rheb.L (Ras homolog, mTORC1 binding L homeolog), Xenopus laevis

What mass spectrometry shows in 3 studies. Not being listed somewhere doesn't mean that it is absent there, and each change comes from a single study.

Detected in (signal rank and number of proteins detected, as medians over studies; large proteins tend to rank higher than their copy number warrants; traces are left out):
- oocytes | rank 900 of 5100 (1 study)
- animal cap blastomeres | rank 460 of 740 (1 study)

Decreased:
- dexamethasone (72 h) vs not induced [Xenopus laevis A6-MCI kidney epithelial cells (inducible Multicilin)]: 1.6-fold (n=3)